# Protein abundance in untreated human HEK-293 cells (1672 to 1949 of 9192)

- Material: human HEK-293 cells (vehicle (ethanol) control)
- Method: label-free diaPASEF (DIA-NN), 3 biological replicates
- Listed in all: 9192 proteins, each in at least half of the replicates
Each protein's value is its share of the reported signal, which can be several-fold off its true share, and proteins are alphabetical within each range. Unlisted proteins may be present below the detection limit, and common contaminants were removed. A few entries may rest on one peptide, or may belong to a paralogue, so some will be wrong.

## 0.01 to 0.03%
Gene,Accession,Protein name
ACAD9,Q9H845,"Complex I assembly factor ACAD9, mitochondrial"
ADISSP,Q9GZN8,Adipose-secreted signaling protein
ALDH3A2,P51648,Aldehyde dehydrogenase family 3 member A2
ALDH5A1,P51649,"Succinate-semialdehyde dehydrogenase, mitochondrial"
ALDOC,P09972,Fructose-bisphosphate aldolase C
AMPD2,Q01433,AMP deaminase 2
ANXA4,P09525,Annexin A4
AP3S1,Q92572,AP-3 complex subunit sigma-1
ARL6IP1,Q15041,ADP-ribosylation factor-like protein 6-interacting protein 1
ARPC1B,O15143,Actin-related protein 2/3 complex subunit 1B
ASH2L,Q9UBL3,Set1/Ash2 histone methyltransferase complex subunit ASH2
ATAD1,Q8NBU5,Outer mitochondrial transmembrane helix translocase
ATG4B,Q9Y4P1,Cysteine protease ATG4B
ATP2B1,P20020,Plasma membrane calcium-transporting ATPase 1
AURKB,Q96GD4,Aurora kinase B
BACC1,Q8IXM2,BPTF-associated chromatin complex component 1
BMS1,Q14692,Ribosome biogenesis protein BMS1 homolog
BRD2,P25440,Bromodomain-containing protein 2
BTAF1,O14981,TATA-binding protein-associated factor 172
C8orf33,Q9H7E9,UPF0488 protein C8orf33
CARM1,Q86X55,Histone-arginine methyltransferase CARM1
CCDC86,Q9H6F5,Coiled-coil domain-containing protein 86
CCDC97,Q96F63,Coiled-coil domain-containing protein 97
CD2AP,Q9Y5K6,CD2-associated protein
CDC123,O75794,Translation initiation factor eIF2 assembly protein
CDIPT,O14735,CDP-diacylglycerol--inositol 3-phosphatidyltransferase
CDK11A,Q9UQ88,Cyclin-dependent kinase 11A
CDK2,P24941,Cyclin-dependent kinase 2
CDV3,Q9UKY7,Protein CDV3 homolog
CEP43,O95684,Centrosomal protein 43
CHAF1A,Q13111,Chromatin assembly factor 1 subunit A
CHAF1B,Q13112,Chromatin assembly factor 1 subunit B
CHMP1B,Q7LBR1,Charged multivesicular body protein 1b
CHTOP,Q9Y3Y2,Chromatin target of PRMT1 protein
CLASP2,O75122,CLIP-associating protein 2
CLPB,Q9H078,Mitochondrial disaggregase
CLPTM1,O96005,Putative lipid scramblase CLPTM1
COPG2,Q9UBF2,Coatomer subunit gamma-2
COPS4,Q9BT78,COP9 signalosome complex subunit 4
COQ8A,Q8NI60,"Atypical kinase COQ8A, mitochondrial"
COTL1,Q14019,Coactosin-like protein
CPSF1,Q10570,Cleavage and polyadenylation specificity factor subunit 1
CPSF3,Q9UKF6,Cleavage and polyadenylation specificity factor subunit 3
CPVL,Q9H3G5,Probable serine carboxypeptidase CPVL
CSRP2,Q16527,Cysteine and glycine-rich protein 2
CUL4B,Q13620,Cullin-4B
CYFIP1,Q7L576,Cytoplasmic FMR1-interacting protein 1
CZIB,Q9NWV4,CXXC motif containing zinc binding protein
DAP3,P51398,Small ribosomal subunit protein mS29
DDI2,Q5TDH0,Protein DDI1 homolog 2
DDX20,Q9UHI6,Probable ATP-dependent RNA helicase DDX20
DDX41,Q9UJV9,Probable ATP-dependent RNA helicase DDX41
DDX52,Q9Y2R4,Probable ATP-dependent RNA helicase DDX52
DERA,Q9Y315,Deoxyribose-phosphate aldolase
DIDO1,Q9BTC0,Death-inducer obliterator 1
DNAJC11,Q9NVH1,DnaJ homolog subfamily C member 11
DNPEP,Q9ULA0,Aspartyl aminopeptidase
DPCD,Q9BVM2,Protein DPCD
DYNC1LI1,Q9Y6G9,Cytoplasmic dynein 1 light intermediate chain 1
EBP,Q15125,"3-beta-hydroxysteroid-Delta(8),Delta(7)-isomerase"
ECH1,Q13011,"Delta(3,5)-Delta(2,4)-dienoyl-CoA isomerase, mitochondrial"
EDC4,Q6P2E9,Enhancer of mRNA-decapping protein 4
ELP1,O95163,Elongator complex protein 1
ELP3,Q9H9T3,Elongator complex protein 3
EMC1,Q8N766,ER membrane protein complex subunit 1
EMG1,Q92979,Ribosomal RNA small subunit methyltransferase NEP1
ENTR1,Q96C92,Endosome-associated-trafficking regulator 1
EXOSC1,Q9Y3B2,Exosome complex component CSL4
EXOSC5,Q9NQT4,Exosome complex component RRP46
FAF1,Q9UNN5,FAS-associated factor 1
FBXO22,Q8NEZ5,F-box only protein 22
FLOT1,O75955,Flotillin-1
FMC1,Q96HJ9,Protein FMC1 homolog
FTO,Q9C0B1,Alpha-ketoglutarate-dependent dioxygenase FTO
GABARAPL2,P60520,Gamma-aminobutyric acid receptor-associated protein-like 2
GBF1,Q92538,Golgi-specific brefeldin A-resistance guanine nucleotide exchange factor 1
GCLC,P48506,Glutamate--cysteine ligase catalytic subunit
GCLM,P48507,Glutamate--cysteine ligase regulatory subunit
GCSH,P23434,"Glycine cleavage system H protein, mitochondrial"
GEMIN4,P57678,Gem-associated protein 4
GFM1,Q96RP9,"Elongation factor G, mitochondrial"
GLMN,Q92990,Glomulin
GLUL,P15104,Glutamine synthetase
GNL1,P36915,Guanine nucleotide-binding protein-like 1
GPKOW,Q92917,G-patch domain and KOW motifs-containing protein
GRHPR,Q9UBQ7,Glyoxylate reductase/hydroxypyruvate reductase
GSS,P48637,Glutathione synthetase
GTF3C2,Q8WUA4,General transcription factor 3C polypeptide 2
H2BC12/H2BC12L/H2BC5/…,O60814,Histone H2B type 1-K
HDHD5,Q9BXW7,Haloacid dehalogenase-like hydrolase domain-containing 5
HEBP1,Q9NRV9,Heme-binding protein 1
HEXIM1,O94992,Protein HEXIM1
HIBCH,Q6NVY1,"3-hydroxyisobutyryl-CoA hydrolase, mitochondrial"
HIGD1A,Q9Y241,"HIG1 domain family member 1A, mitochondrial"
HIKESHI,Q53FT3,Protein Hikeshi
HSP90AA2P,Q14568,Heat shock protein HSP 90-alpha A2
HSPB1,P04792,Heat shock protein beta-1
HYPK,Q9NX55,Huntingtin-interacting protein K
IFT27,Q9BW83,Intraflagellar transport protein 27 homolog
ILVBL,A1L0T0,2-hydroxyacyl-CoA lyase 2
IMP3,Q9NV31,U3 small nucleolar ribonucleoprotein protein IMP3
IRF2BP1,Q8IU81,Interferon regulatory factor 2-binding protein 1
ISOC1,Q96CN7,Isochorismatase domain-containing protein 1
ITPA,Q9BY32,Inosine triphosphate pyrophosphatase
JPT2,Q9H910,Jupiter microtubule associated homolog 2
KGD4,P82909,Alpha-ketoglutarate dehydrogenase component 4
KIF11,P52732,Kinesin-like protein KIF11
KNTC1,P50748,Kinetochore-associated protein 1
KPNA3,O00505,Importin subunit alpha-4
KPNA4,O00629,Importin subunit alpha-3
KRAS,P01116,GTPase KRas
KRR1,Q13601,KRR1 small subunit processome component homolog
LACTB2,Q53H82,Endoribonuclease LACTB2
LAMTOR1,Q6IAA8,Ragulator complex protein LAMTOR1
LMBR1,Q8WVP7,Limb region 1 protein homolog
LSM6,P62312,U6 snRNA-associated Sm-like protein LSm6
LUC7L3,O95232,Luc7-like protein 3
LYPLA1,O75608,Acyl-protein thioesterase 1
LYRM7,Q5U5X0,Complex III assembly factor LYRM7
MAP1S,Q66K74,Microtubule-associated protein 1S
MDN1,Q9NU22,Midasin
MFN2,O95140,Mitofusin-2
MMUT,P22033,"Methylmalonyl-CoA mutase, mitochondrial"
MPI,P34949,Mannose-6-phosphate isomerase
MRPL1,Q9BYD6,Large ribosomal subunit protein uL1m
MRPL11,Q9Y3B7,Large ribosomal subunit protein uL11m
MRPL23,Q16540,Large ribosomal subunit protein uL23m
MRPL3,P09001,Large ribosomal subunit protein uL3m
MRPL43,Q8N983,Large ribosomal subunit protein mL43
MRPL44,Q9H9J2,Large ribosomal subunit protein mL44
MRPL46,Q9H2W6,Large ribosomal subunit protein mL46
MRPS15,P82914,Small ribosomal subunit protein uS15m
MRPS22,P82650,Small ribosomal subunit protein mS22
MRPS23,Q9Y3D9,Small ribosomal subunit protein mS23
MRPS5,P82675,Small ribosomal subunit protein uS5m
MRPS9,P82933,Small ribosomal subunit protein uS9m
MT-ND2,P03891,NADH-ubiquinone oxidoreductase chain 2
MTAP,Q13126,S-methyl-5'-thioadenosine phosphorylase
MTHFD2,P13995,"Bifunctional methylenetetrahydrofolate dehydrogenase/cyclohydrolase, mitochondrial"
MTX1,Q13505,Metaxin-1
MYEF2,Q9P2K5,Myelin expression factor 2
MYH14,Q7Z406,Myosin-14
NAGK,Q9UJ70,N-acetyl-D-glucosamine kinase
NDRG3,Q9UGV2,Protein NDRG3
NDUFA10,O95299,"NADH dehydrogenase [ubiquinone] 1 alpha subcomplex subunit 10, mitochondrial"
NDUFA3,O95167,NADH dehydrogenase [ubiquinone] 1 alpha subcomplex subunit 3
NDUFS5,O43920,NADH dehydrogenase [ubiquinone] iron-sulfur protein 5
NDUFS6,O75380,"NADH dehydrogenase [ubiquinone] iron-sulfur protein 6, mitochondrial"
NDUFS7,O75251,"NADH dehydrogenase [ubiquinone] iron-sulfur protein 7, mitochondrial"
NDUFV1,P49821,"NADH dehydrogenase [ubiquinone] flavoprotein 1, mitochondrial"
NELFCD,Q8IXH7,Negative elongation factor C/D
NELFE,P18615,Negative elongation factor E
NHP2,Q9NX24,H/ACA ribonucleoprotein complex subunit 2
NOL11,Q9H8H0,Nucleolar protein 11
NOMO2,Q5JPE7,BOS complex subunit NOMO2
NOP16,Q9Y3C1,Nucleolar protein 16
NOSIP,Q9Y314,Nitric oxide synthase-interacting protein
NRDC,O43847,Nardilysin
NUMA1,Q14980,Nuclear mitotic apparatus protein 1
NUP188,Q5SRE5,Nucleoporin NUP188
NUP50,Q9UKX7,Nuclear pore complex protein Nup50
NUP54,Q7Z3B4,Nucleoporin p54
NUP58,Q9BVL2,Nucleoporin p58/p45
NUP85,Q9BW27,Nuclear pore complex protein Nup85
OCIAD2,Q56VL3,OCIA domain-containing protein 2
OCRL,Q01968,Inositol polyphosphate 5-phosphatase OCRL
OGDH,Q02218,2-oxoglutarate dehydrogenase complex component E1
P3H1,Q32P28,Prolyl 3-hydroxylase 1
PACSIN2,Q9UNF0,Protein kinase C and casein kinase substrate in neurons protein 2
PAPSS1,O43252,Bifunctional 3'-phosphoadenosine 5'-phosphosulfate synthase 1
PARG,Q86W56,Poly(ADP-ribose) glycohydrolase
PCNP,Q8WW12,PEST proteolytic signal-containing nuclear protein
PDCL3,Q9H2J4,Phosducin-like protein 3
PDHX,O00330,"Pyruvate dehydrogenase protein X component, mitochondrial"
PDLIM5,Q96HC4,PDZ and LIM domain protein 5
PDXP,Q96GD0,Chronophin
PEX14,O75381,Peroxisomal membrane protein PEX14
PHF6,Q8IWS0,PHD finger protein 6
PITPNA,Q00169,Phosphatidylinositol transfer protein alpha isoform
PNO1,Q9NRX1,RNA-binding protein PNO1
POLD1,P28340,DNA polymerase delta catalytic subunit
POLR2A,P24928,DNA-directed RNA polymerase II subunit RPB1
POLR2I,P36954,DNA-directed RNA polymerase II subunit RPB9
PPP4C,P60510,Serine/threonine-protein phosphatase 4 catalytic subunit
PPP6C,O00743,Serine/threonine-protein phosphatase 6 catalytic subunit
PRC1,O43663,Protein regulator of cytokinesis 1
PRCP,P42785,Lysosomal Pro-X carboxypeptidase
PRKAA1,Q13131,5'-AMP-activated protein kinase catalytic subunit alpha-1
PRKAB1,Q9Y478,5'-AMP-activated protein kinase subunit beta-1
PRKACA,P17612,cAMP-dependent protein kinase catalytic subunit alpha
PRKAG1,P54619,5'-AMP-activated protein kinase subunit gamma-1
PRKAR2A,P13861,cAMP-dependent protein kinase type II-alpha regulatory subunit
PRRC2C,Q9Y520,Protein PRRC2C
PSMD10,O75832,26S proteasome non-ATPase regulatory subunit 10
PSME2,Q9UL46,Proteasome activator complex subunit 2
PSPH,P78330,Phosphoserine phosphatase
PTCD3,Q96EY7,Small ribosomal subunit protein mS39
PTPN1,P18031,Tyrosine-protein phosphatase non-receptor type 1
PUDP,Q08623,Pseudouridine-5'-phosphatase
PUM1,Q14671,Pumilio homolog 1
QSOX2,Q6ZRP7,Sulfhydryl oxidase 2
RAB35,Q15286,Ras-related protein Rab-35
RAB3GAP1,Q15042,Rab3 GTPase-activating protein catalytic subunit
RAB9A,P51151,Ras-related protein Rab-9A
RAC3,P60763,Ras-related C3 botulinum toxin substrate 3
RAD23A,P54725,UV excision repair protein RAD23 homolog A
RAE1,P78406,mRNA export factor RAE1
RALBP1,Q15311,RalA-binding protein 1
RBM10,P98175,RNA-binding protein 10
RBM22,Q9NW64,Pre-mRNA-splicing factor RBM22
RBM26,Q5T8P6,RNA-binding protein 26
RNASEH2A,O75792,Ribonuclease H2 subunit A
RNF20,Q5VTR2,E3 ubiquitin-protein ligase BRE1A
RPAP3,Q9H6T3,RNA polymerase II-associated protein 3
RPRD1A,Q96P16,Regulation of nuclear pre-mRNA domain-containing protein 1A
RRP7A,Q9Y3A4,Ribosomal RNA-processing protein 7 homolog A
RRS1,Q15050,Ribosome biogenesis regulatory protein homolog
SCAMP2,O15127,Secretory carrier-associated membrane protein 2
SCAMP3,O14828,Secretory carrier-associated membrane protein 3
SDF2L1,Q9HCN8,Stromal cell-derived factor 2-like protein 1
SEC24B,O95487,Protein transport protein Sec24B
SEH1L,Q96EE3,Nucleoporin SEH1
SENP3,Q9H4L4,Sentrin-specific protease 3
SEPTIN11,Q9NVA2,Septin-11
SGTB,Q96EQ0,Small glutamine-rich tetratricopeptide repeat-containing protein beta
SMAD4,Q13485,Mothers against decapentaplegic homolog 4
SMARCC2,Q8TAQ2,SWI/SNF complex subunit SMARCC2
SMARCE1,Q969G3,SWI/SNF-related matrix-associated actin-dependent regulator of chromatin subfamily E member 1
SNAPIN,O95295,SNARE-associated protein Snapin
SNX2,O60749,Sorting nexin-2
SNX5,Q9Y5X3,Sorting nexin-5
SNX6,Q9UNH7,Sorting nexin-6
SRSF11,Q05519,Serine/arginine-rich splicing factor 11
SSR3,Q9UNL2,Translocon-associated protein subunit gamma
STAG1,Q8WVM7,Cohesin subunit SA-1
STAT1,P42224,Signal transducer and activator of transcription 1-alpha/beta
STK39,Q9UEW8,STE20/SPS1-related proline-alanine-rich protein kinase
SUCLG1,P53597,"Succinate--CoA ligase [ADP/GDP-forming] subunit alpha, mitochondrial"
SYMPK,Q92797,Symplekin
TFG,Q92734,Protein TFG
TIMELESS,Q9UNS1,Protein timeless homolog
TIMM8A,O60220,Mitochondrial import inner membrane translocase subunit Tim8 A
TMOD3,Q9NYL9,Tropomodulin-3
TMX3,Q96JJ7,Protein disulfide-isomerase TMX3
TNPO2,O14787,Transportin-2
TOMM70,O94826,Mitochondrial import receptor subunit TOM70
TRAM1,Q15629,Translocating chain-associated membrane protein 1
TRIM25,Q14258,E3 ubiquitin/ISG15 ligase TRIM25
TRIP6,Q15654,Thyroid receptor-interacting protein 6
TTC19,Q6DKK2,"Tetratricopeptide repeat protein 19, mitochondrial"
TUBGCP3,Q96CW5,Gamma-tubulin complex component 3
TWF1,Q12792,Twinfilin-1
TXLNG,Q9NUQ3,Gamma-taxilin
TXNRD2,Q9NNW7,"Thioredoxin reductase 2, mitochondrial"
UBE2C,O00762,Ubiquitin-conjugating enzyme E2 C
UBE2E3,Q969T4,Ubiquitin-conjugating enzyme E2 E3
UBE2Q1,Q7Z7E8,Ubiquitin-conjugating enzyme E2 Q1
UBE2T,Q9NPD8,Ubiquitin-conjugating enzyme E2 T
UBL4A,P11441,Ubiquitin-like protein 4A
UBLCP1,Q8WVY7,Ubiquitin-like domain-containing CTD phosphatase 1
USP10,Q14694,Ubiquitin carboxyl-terminal hydrolase 10
USP9Y,O00507,Ubiquitin carboxyl-terminal hydrolase 9Y
UTP18,Q9Y5J1,U3 small nucleolar RNA-associated protein 18 homolog
UTP20,O75691,Small subunit processome component 20 homolog
UTP3,Q9NQZ2,Something about silencing protein 10
WASHC2A,Q641Q2,WASH complex subunit 2A
WDR18,Q9BV38,WD repeat-containing protein 18
WDR26,Q9H7D7,WD repeat-containing protein 26
WDR36,Q8NI36,WD repeat-containing protein 36
WDR4,P57081,tRNA (guanine-N(7)-)-methyltransferase non-catalytic subunit WDR4
XAB2,Q9HCS7,Pre-mRNA-splicing factor SYF1
XPNPEP3,Q9NQH7,Xaa-Pro aminopeptidase 3
XPO7,Q9UIA9,Exportin-7
YRDC,Q86U90,Threonylcarbamoyl-AMP synthase
YY1,P25490,Transcriptional repressor protein YY1
ZC3H14,Q6PJT7,Zinc finger CCCH domain-containing protein 14
ZFR,Q96KR1,Zinc finger RNA-binding protein
ZNRD2,O60232,Protein ZNRD2